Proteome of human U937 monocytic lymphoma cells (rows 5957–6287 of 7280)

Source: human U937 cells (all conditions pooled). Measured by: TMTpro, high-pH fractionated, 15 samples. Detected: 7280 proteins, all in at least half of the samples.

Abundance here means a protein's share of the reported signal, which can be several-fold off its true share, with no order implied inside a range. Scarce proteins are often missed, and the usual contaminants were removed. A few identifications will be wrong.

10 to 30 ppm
  ABCA3 Phospholipid-transporting ATPase ABCA3 [Q99758]
  ABHD3 Phospholipase ABHD3 [Q8WU67]
  ABITRAM Protein Abitram [Q9NX38]
  ABL1 Tyrosine-protein kinase ABL1 [P00519]
  ACAP3 Arf-GAP with coiled-coil, ANK repeat and PH domain-containing protein 3 [Q96P50]
  ACTR1B Beta-centractin [P42025]
  ACY3 N-acyl-aromatic-L-amino acid amidohydrolase (carboxylate-forming) [Q96HD9]
  ADAM9 Disintegrin and metalloproteinase domain-containing protein 9 [Q13443]
  AHDC1 Transcription factor Gibbin [Q5TGY3]
  AKAP10 A-kinase anchor protein 10, mitochondrial [O43572]
  AKT1S1 Proline-rich AKT1 substrate 1 [Q96B36]
  ALG1 Chitobiosyldiphosphodolichol beta-mannosyltransferase [Q9BT22]
  AMD1 S-adenosylmethionine decarboxylase proenzyme [P17707]
  AMZ2 Archaemetzincin-2 [Q86W34]
  ANKRD52 Serine/threonine-protein phosphatase 6 regulatory ankyrin repeat subunit C [Q8NB46]
  ANXA3 Annexin A3 [P12429]
  AP4S1 AP-4 complex subunit sigma-1 [Q9Y587]
  ARL14EP ARL14 effector protein [Q8N8R7]
  ARSK Arylsulfatase K [Q6UWY0]
  ASTE1 Single-strand DNA endonuclease ASTE1 [Q2TB18]
  ATF1 Cyclic AMP-dependent transcription factor ATF-1 [P18846]
  ATF2 Cyclic AMP-dependent transcription factor ATF-2 [P15336]
  ATG101 Autophagy-related protein 101 [Q9BSB4]
  ATG12 Ubiquitin-like protein ATG12 [O94817]
  ATG13 Autophagy-related protein 13 [O75143]
  ATP9B Probable phospholipid-transporting ATPase IIB [O43861]
  B4GALT1 Beta-1,4-galactosyltransferase 1 [P15291]
  B4GALT4 Beta-1,4-galactosyltransferase 4 [O60513]
  BCL2 Apoptosis regulator Bcl-2 [P10415]
  BCL2L1 Bcl-2-like protein 1 [Q07817]
  BIN3 Bridging integrator 3 [Q9NQY0]
  C2CD3 C2 domain-containing protein 3 [Q4AC94]
  C8orf82 UPF0598 protein C8orf82 [Q6P1X6]
  CASK Peripheral plasma membrane protein CASK [O14936]
  CAV1 Caveolin-1 [Q03135]
  CCDC85B Coiled-coil domain-containing protein 85B [Q15834]
  CCND2 G1/S-specific cyclin-D2 [P30279]
  CCNE2 G1/S-specific cyclin-E2 [O96020]
  CCNY Cyclin-Y [Q8ND76]
  CD37 Leukocyte antigen CD37 [P11049]
  CD99 CD99 antigen [P14209]
  CDK10 Cyclin-dependent kinase 10 [Q15131]
  CDS2 Phosphatidate cytidylyltransferase 2 [O95674]
  CDT1 DNA replication factor Cdt1 [Q9H211]
  CENATAC Centrosomal AT-AC splicing factor [Q86UT8]
  CENPP Centromere protein P [Q6IPU0]
  CENPS Centromere protein S [Q8N2Z9]
  CEP57 Centrosomal protein of 57 kDa [Q86XR8]
  CEP63 Centrosomal protein of 63 kDa [Q96MT8]
  CEP78 Centrosomal protein of 78 kDa [Q5JTW2]
  CEP83 Centrosomal protein of 83 kDa [Q9Y592]
  CFAP97 Cilia- and flagella-associated protein 97 [Q9P2B7]
  CHCHD1 Small ribosomal subunit protein mS37 [Q96BP2]
  CHKB Choline/ethanolamine kinase [Q9Y259]
  CHRAC1 Chromatin accessibility complex protein 1 [Q9NRG0]
  CLEC5A C-type lectin domain family 5 member A [Q9NY25]
  CMPK2 UMP-CMP kinase 2, mitochondrial [Q5EBM0]
  CMTR2 Cap-specific mRNA (nucleoside-2'-O-)-methyltransferase 2 [Q8IYT2]
  CNK3/IPCEF1 CNK3/IPCEF1 fusion protein [G9CGD6]
  CNOT6 CCR4-NOT transcription complex subunit 6 [Q9ULM6]
  CPTP Ceramide-1-phosphate transfer protein [Q5TA50]
  CRCP DNA-directed RNA polymerase III subunit RPC9 [O75575]
  CSNK1G1 Casein kinase I isoform gamma-1 [Q9HCP0]
  CSNK1G3 Casein kinase I isoform gamma-3 [Q9Y6M4]
  CSPP1 Centrosome and spindle pole-associated protein 1 [Q1MSJ5]
  CTIF CBP80/20-dependent translation initiation factor [O43310]
  CYLD Ubiquitin carboxyl-terminal hydrolase CYLD [Q9NQC7]
  CYTH1 Cytohesin-1 [Q15438]
  DAAM1 Disheveled-associated activator of morphogenesis 1 [Q9Y4D1]
  DCAF15 DDB1- and CUL4-associated factor 15 [Q66K64]
  DDX28 Probable ATP-dependent RNA helicase DDX28 [Q9NUL7]
  DENND1A DENN domain-containing protein 1A [Q8TEH3]
  DEPDC5 GATOR1 complex protein DEPDC5 [O75140]
  DESI1 Desumoylating isopeptidase 1 [Q6ICB0]
  DFFB DNA fragmentation factor subunit beta [O76075]
  DGKG Diacylglycerol kinase gamma [P49619]
  DGUOK Deoxyguanosine kinase, mitochondrial [Q16854]
  DHRS13 Dehydrogenase/reductase SDR family member 13 [Q6UX07]
  DIPK1A Divergent protein kinase domain 1A [Q5T7M9]
  DNAL1 Dynein axonemal light chain 1 [Q4LDG9]
  DNMT3B DNA (cytosine-5)-methyltransferase 3B [Q9UBC3]
  DPCD Protein DPCD [Q9BVM2]
  DPH3 Diphthamide biosynthesis protein 3 [Q96FX2]
  DPH6 Diphthine--ammonia ligase [Q7L8W6]
  DPH7 Diphthine methyltransferase [Q9BTV6]
  DPY19L3 Protein C-mannosyl-transferase DPY19L3 [Q6ZPD9]
  DPYSL3 Dihydropyrimidinase-related protein 3 [Q14195]
  DTNB Dystrobrevin beta [O60941]
  DUSP11 RNA/RNP complex-1-interacting phosphatase [O75319]
  DXO Decapping and exoribonuclease protein [O77932]
  EAPP E2F-associated phosphoprotein [Q56P03]
  EID1 EP300-interacting inhibitor of differentiation 1 [Q9Y6B2]
  EIF2AK3 Eukaryotic translation initiation factor 2-alpha kinase 3 [Q9NZJ5]
  ELP5 Elongator complex protein 5 [Q8TE02]
  ENO3 Beta-enolase [P13929]
  EPC2 Enhancer of polycomb homolog 2 [Q52LR7]
  EPS8 Epidermal growth factor receptor kinase substrate 8 [Q12929]
  ERICH1 Glutamate-rich protein 1 [Q86X53]
  ESRRA Steroid hormone receptor ERR1 [P11474]
  EXOG Nuclease EXOG, mitochondrial [Q9Y2C4]
  FADD FAS-associated death domain protein [Q13158]
  FAM168A Protein FAM168A [Q92567]
  FAM222B Protein FAM222B [Q8WU58]
  FAM234B Protein FAM234B [A2RU67]
  FARP2 FERM, ARHGEF and pleckstrin domain-containing protein 2 [O94887]
  FBXL19 F-box/LRR-repeat protein 19 [Q6PCT2]
  FCSK L-fucose kinase [Q8N0W3]
  FLYWCH1 FLYWCH-type zinc finger-containing protein 1 [Q4VC44]
  FNDC3B Fibronectin type III domain-containing protein 3B [Q53EP0]
  FOXM1 Forkhead box protein M1 [Q08050]
  FYN Tyrosine-protein kinase Fyn [P06241]
  G6PC3 Glucose-6-phosphatase 3 [Q9BUM1]
  GALNS N-acetylgalactosamine-6-sulfatase [P34059]
  GALNT13 Polypeptide N-acetylgalactosaminyltransferase 13 [Q8IUC8]
  GATC Glutamyl-tRNA(Gln) amidotransferase subunit C, mitochondrial [O43716]
  GCAT 2-amino-3-ketobutyrate coenzyme A ligase, mitochondrial [O75600]
  GEMIN7 Gem-associated protein 7 [Q9H840]
  GIMAP6 GTPase IMAP family member 6 [Q6P9H5]
  GNG10 Guanine nucleotide-binding protein G(I)/G(S)/G(O) subunit gamma-10 [P50151]
  GNPTAB N-acetylglucosamine-1-phosphotransferase subunits alpha/beta [Q3T906]
  GOLGA1 Golgin subfamily A member 1 [Q92805]
  GOLGA8M Golgin subfamily A member 8M [H3BSY2]
  GPSM2 G-protein-signaling modulator 2 [P81274]
  GSKIP GSK3B-interacting protein [Q9P0R6]
  GTF2H3 General transcription factor IIH subunit 3 [Q13889]
  GZF1 GDNF-inducible zinc finger protein 1 [Q9H116]
  HCST Hematopoietic cell signal transducer [Q9UBK5]
  HECA Headcase protein homolog [Q9UBI9]
  HK3 Hexokinase-3 [P52790]
  HNMT Histamine N-methyltransferase [P50135]
  HYCC1 Hyccin [Q9BYI3]
  HYI Putative hydroxypyruvate isomerase [Q5T013]
  IFIH1 Interferon-induced helicase C domain-containing protein 1 [Q9BYX4]
  IGF1R Insulin-like growth factor 1 receptor [P08069]
  IGSF8 Immunoglobulin superfamily member 8 [Q969P0]
  ING5 Inhibitor of growth protein 5 [Q8WYH8]
  INIP SOSS complex subunit C [Q9NRY2]
  INO80D INO80 complex subunit D [Q53TQ3]
  INPP5A Inositol polyphosphate-5-phosphatase A [Q14642]
  ITPRID2 Protein ITPRID2 [P28290]
  KANSL2 KAT8 regulatory NSL complex subunit 2 [Q9H9L4]
  KDM8 Bifunctional peptidase and arginyl-hydroxylase JMJD5 [Q8N371]
  KHK Ketohexokinase [P50053]
  KPNA5 Importin subunit alpha-6 [O15131]
  LAGE3 EKC/KEOPS complex subunit LAGE3 [Q14657]
  LAMC1 Laminin subunit gamma-1 [P11047]
  LCOR Ligand-dependent corepressor [Q96JN0]
  LIN9 Protein lin-9 homolog [Q5TKA1]
  LMCD1 LIM and cysteine-rich domains protein 1 [Q9NZU5]
  LPIN1 Phosphatidate phosphatase LPIN1 [Q14693]
  LRRC8A Volume-regulated anion channel subunit LRRC8A [Q8IWT6]
  LYRM4 LYR motif-containing protein 4 [Q9HD34]
  MACROH2A2 Core histone macro-H2A.2 [Q9P0M6]
  MAD2L2 Mitotic spindle assembly checkpoint protein MAD2B [Q9UI95]
  MALSU1 Mitochondrial assembly of ribosomal large subunit protein 1 [Q96EH3]
  MAP4K1 Mitogen-activated protein kinase kinase kinase kinase 1 [Q92918]
  MAST2 Microtubule-associated serine/threonine-protein kinase 2 [Q6P0Q8]
  MAU2 MAU2 chromatid cohesion factor homolog [Q9Y6X3]
  MBNL3 Muscleblind-like protein 3 [Q9NUK0]
  MCM8 DNA helicase MCM8 [Q9UJA3]
  MCTP2 Multiple C2 and transmembrane domain-containing protein 2 [Q6DN12]
  ME3 NADP-dependent malic enzyme, mitochondrial [Q16798]
  MED7 Mediator of RNA polymerase II transcription subunit 7 [O43513]
  METTL6 tRNA N(3)-cytidine methyltransferase METTL6 [Q8TCB7]
  MGME1 Mitochondrial genome maintenance exonuclease 1 [Q9BQP7]
  MICALL2 MICAL-like protein 2 [Q8IY33]
  MLLT10 Protein AF-10 [P55197]
  MPDU1 Mannose-P-dolichol utilization defect 1 protein [O75352]
  MRPL42 Large ribosomal subunit protein mL42 [Q9Y6G3]
  MRPS14 Small ribosomal subunit protein uS14m [O60783]
  MRPS33 Small ribosomal subunit protein mS33 [Q9Y291]
  MRTFB Myocardin-related transcription factor B [Q9ULH7]
  MT1F Metallothionein-1F [P04733]
  MT1X Metallothionein-1X [P80297]
  MT2A Metallothionein-2 [P02795]
  MTA3 Metastasis-associated protein MTA3 [Q9BTC8]
  MTBP Mdm2-binding protein [Q96DY7]
  MTMR4 Phosphatidylinositol-3,5-bisphosphate 3-phosphatase MTMR4 [Q9NYA4]
  MUTYH Adenine DNA glycosylase [Q9UIF7]
  MYH3 Myosin-3 [P11055]
  MYO1C Unconventional myosin-Ic [O00159]
  N4BP2 NEDD4-binding protein 2 [Q86UW6]
  NAAA N-acylethanolamine-hydrolyzing acid amidase [Q02083]
  NADK NAD kinase [O95544]
  NCOA4 Nuclear receptor coactivator 4 [Q13772]
  NECTIN1 Nectin-1 [Q15223]
  NEK6 Serine/threonine-protein kinase Nek6 [Q9HC98]
  NFAT5 Nuclear factor of activated T-cells 5 [O94916]
  NOL12 Nucleolar protein 12 [Q9UGY1]
  NOL4 Nucleolar protein 4 [O94818]
  NRROS Transforming growth factor beta activator LRRC33 [Q86YC3]
  NUDT6 Nucleoside diphosphate-linked moiety X motif 6 [P53370]
  NXN Nucleoredoxin [Q6DKJ4]
  OXR1 Oxidation resistance protein 1 [Q8N573]
  P2RX4 P2X purinoceptor 4 [Q99571]
  PABIR2 PABIR family member 2 [Q7Z309]
  PALS1 Protein PALS1 [Q8N3R9]
  PAN2 PAN2-PAN3 deadenylation complex catalytic subunit PAN2 [Q504Q3]
  PAN3 PAN2-PAN3 deadenylation complex subunit PAN3 [Q58A45]
  PARP16 Protein mono-ADP-ribosyltransferase PARP16 [Q8N5Y8]
  PGK2 Phosphoglycerate kinase 2 [P07205]
  PGS1 CDP-diacylglycerol--glycerol-3-phosphate 3-phosphatidyltransferase, mitochondrial [Q32NB8]
  PHF1 PHD finger protein 1 [O43189]
  PIEZO1 Piezo-type mechanosensitive ion channel component 1 [Q92508]
  PIGH Phosphatidylinositol N-acetylglucosaminyltransferase subunit H [Q14442]
  PIP5K1C Phosphatidylinositol 4-phosphate 5-kinase type-1 gamma [O60331]
  PKIB cAMP-dependent protein kinase inhibitor beta [Q9C010]
  PLD4 5'-3' exonuclease PLD4 [Q96BZ4]
  PLP2 Proteolipid protein 2 [Q04941]
  PLXNC1 Plexin-C1 [O60486]
  PMF1 Polyamine-modulated factor 1 [Q6P1K2]
  POLK DNA polymerase kappa [Q9UBT6]
  POMGNT2 Protein O-linked-mannose beta-1,4-N-acetylglucosaminyltransferase 2 [Q8NAT1]
  PPCDC Phosphopantothenoylcysteine decarboxylase [Q96CD2]
  PPOX Protoporphyrinogen oxidase [P50336]
  PPP1R12B Protein phosphatase 1 regulatory subunit 12B [O60237]
  PPP1R3D Protein phosphatase 1 regulatory subunit 3D [O95685]
  PRKCE Protein kinase C epsilon type [Q02156]
  PRNP Major prion protein [P04156]
  PSMC3IP Homologous-pairing protein 2 homolog [Q9P2W1]
  PTPN18 Tyrosine-protein phosphatase non-receptor type 18 [Q99952]
  PTPRJ Receptor-type tyrosine-protein phosphatase eta [Q12913]
  PWWP3A PWWP domain-containing DNA repair factor 3A [Q2TAK8]
  QSOX1 Sulfhydryl oxidase 1 [O00391]
  R3HCC1 R3H and coiled-coil domain-containing protein 1 [Q9Y3T6]
  RAB33B Ras-related protein Rab-33B [Q9H082]
  RALGAPA2 Ral GTPase-activating protein subunit alpha-2 [Q2PPJ7]
  RC3H2 Roquin-2 [Q9HBD1]
  RCAN1 Calcipressin-1 [P53805]
  RFK Riboflavin kinase [Q969G6]
  RGP1 RAB6A-GEF complex partner protein 2 [Q92546]
  RGS18 Regulator of G-protein signaling 18 [Q9NS28]
  RIPK2 Receptor-interacting serine/threonine-protein kinase 2 [O43353]
  RIPK3 Receptor-interacting serine/threonine-protein kinase 3 [Q9Y572]
  RNASE2 Non-secretory ribonuclease [P10153]
  RNF13 E3 ubiquitin-protein ligase RNF13 [O43567]
  RRAGD Ras-related GTP-binding protein D [Q9NQL2]
  RRAS Ras-related protein R-Ras [P10301]
  SAP30L Histone deacetylase complex subunit SAP30L [Q9HAJ7]
  SEC22A Vesicle-trafficking protein SEC22a [Q96IW7]
  SELENOS Selenoprotein S [Q9BQE4]
  SEPTIN11 Septin-11 [Q9NVA2]
  SERINC1 Serine incorporator 1 [Q9NRX5]
  SGTB Small glutamine-rich tetratricopeptide repeat-containing protein beta [Q96EQ0]
  SHQ1 Protein SHQ1 homolog [Q6PI26]
  SIN3B Paired amphipathic helix protein Sin3b [O75182]
  SINHCAF SIN3-HDAC complex-associated factor [Q9NP50]
  SLC20A1 Sodium-dependent phosphate transporter 1 [Q8WUM9]
  SLC20A2 Sodium-dependent phosphate transporter 2 [Q08357]
  SLC25A14 Brain mitochondrial carrier protein 1 [O95258]
  SLC43A1 Large neutral amino acids transporter small subunit 3 [O75387]
  SLC5A3 Sodium/myo-inositol cotransporter [P53794]
  SLC9A1 Sodium/hydrogen exchanger 1 [P19634]
  SLX4 Structure-specific endonuclease subunit SLX4 [Q8IY92]
  SMAD3 Mothers against decapentaplegic homolog 3 [P84022]
  SMAD5 Mothers against decapentaplegic homolog 5 [Q99717]
  SMPD2 Sphingomyelin phosphodiesterase 2 [O60906]
  SNAPC3 snRNA-activating protein complex subunit 3 [Q92966]
  SNRNP48 U11/U12 small nuclear ribonucleoprotein 48 kDa protein [Q6IEG0]
  SNTB2 Beta-2-syntrophin [Q13425]
  SNX14 Sorting nexin-14 [Q9Y5W7]
  SPAG6 Sperm-associated antigen 6 [O75602]
  SREBF1 Sterol regulatory element-binding protein 1 [P36956]
  SS18L1 Calcium-responsive transactivator [O75177]
  STARD9 StAR-related lipid transfer protein 9 [Q9P2P6]
  STEAP3 Metalloreductase STEAP3 [Q658P3]
  STRADA STE20-related kinase adapter protein alpha [Q7RTN6]
  STYXL2 Serine/threonine/tyrosine-interacting-like protein 2 [Q5VZP5]
  SUOX Sulfite oxidase, mitochondrial [P51687]
  SUPT3H Transcription initiation protein SPT3 homolog [O75486]
  SURF2 Surfeit locus protein 2 [Q15527]
  TATDN2 3'-5' RNA nuclease TATDN2 [Q93075]
  TBC1D10A TBC1 domain family member 10A [Q9BXI6]
  TCHP Trichoplein keratin filament-binding protein [Q9BT92]
  TDG G/T mismatch-specific thymine DNA glycosylase [Q13569]
  TFEB Transcription factor EB [P19484]
  THAP11 THAP domain-containing protein 11 [Q96EK4]
  TIMM17A Mitochondrial import inner membrane translocase subunit Tim17-A [Q99595]
  TIMM22 Mitochondrial import inner membrane translocase subunit Tim22 [Q9Y584]
  TIMM29 Mitochondrial import inner membrane translocase subunit Tim29 [Q9BSF4]
  TIMP1 Metalloproteinase inhibitor 1 [P01033]
  TLE1 Transducin-like enhancer protein 1 [Q04724]
  TM7SF3 Transmembrane 7 superfamily member 3 [Q9NS93]
  TMEM128 Transmembrane protein 128 [Q5BJH2]
  TMEM179B Transmembrane protein 179B [Q7Z7N9]
  TMEM245 Transmembrane protein 245 [Q9H330]
  TMEM50A Transmembrane protein 50A [O95807]
  TMEM68 DGAT1/2-independent enzyme synthesizing storage lipids [Q96MH6]
  TNK2 Activated CDC42 kinase 1 [Q07912]
  TNKS2 Poly [ADP-ribose] polymerase tankyrase-2 [Q9H2K2]
  TOMM40L Mitochondrial import receptor subunit TOM40B [Q969M1]
  TOP3B DNA topoisomerase 3-beta-1 [O95985]
  TRIO Triple functional domain protein [O75962]
  TSC1 Hamartin [Q92574]
  TSR3 18S rRNA aminocarboxypropyltransferase [Q9UJK0]
  TSTD2 Thiosulfate sulfurtransferase/rhodanese-like domain-containing protein 2 [Q5T7W7]
  TTC3 E3 ubiquitin-protein ligase TTC3 [P53804]
  TUBAL3 Tubulin alpha chain-like 3 [A6NHL2]
  TUBGCP6 Gamma-tubulin complex component 6 [Q96RT7]
  UBE2D2 Ubiquitin-conjugating enzyme E2 D2 [P62837]
  UBE2D3 Ubiquitin-conjugating enzyme E2 D3 [P61077]
  UBE2J2 Ubiquitin-conjugating enzyme E2 J2 [Q8N2K1]
  UBR3 E3 ubiquitin-protein ligase UBR3 [Q6ZT12]
  UBXN2B UBX domain-containing protein 2B [Q14CS0]
  UCK1 Uridine-cytidine kinase 1 [Q9HA47]
  ULBP3 UL16-binding protein 3 [Q9BZM4]
  ULK3 Serine/threonine-protein kinase ULK3 [Q6PHR2]
  UNC93B1 Protein unc-93 homolog B1 [Q9H1C4]
  UXS1 UDP-glucuronic acid decarboxylase 1 [Q8NBZ7]
  VAMP3 Vesicle-associated membrane protein 3 [Q15836]
  VGLL4 Transcription cofactor vestigial-like protein 4 [Q14135]
  VPS37B Vacuolar protein sorting-associated protein 37B [Q9H9H4]
  WASHC3 WASH complex subunit 3 [Q9Y3C0]
  WDR45B WD repeat domain phosphoinositide-interacting protein 3 [Q5MNZ6]
  WRAP53 Telomerase Cajal body protein 1 [Q9BUR4]
  XPR1 Solute carrier family 53 member 1 [Q9UBH6]
  XYLT1 Xylosyltransferase 1 [Q86Y38]
  YIF1B Protein YIF1B [Q5BJH7]
  YIPF6 Protein YIPF6 [Q96EC8]
  ZBED3 Zinc finger BED domain-containing protein 3 [Q96IU2]
  ZBTB48 Zinc finger and BTB domain-containing protein 48 [P10074]
  ZBTB8OS Protein archease [Q8IWT0]
  ZFAND5 AN1-type zinc finger protein 5 [O76080]
  ZNF121 Zinc finger protein 121 [P58317]
  ZNF131 Zinc finger protein 131 [P52739]
  ZNF184 Zinc finger protein 184 [Q99676]
  ZNF195 Zinc finger protein 195 [O14628]
  ZNF316 Zinc finger protein 316 [A6NFI3]
  ZNF593 Zinc finger protein 593 [O00488]
  ZNF652 Zinc finger protein 652 [Q9Y2D9]
  ZSCAN26 Zinc finger and SCAN domain-containing protein 26 [Q16670]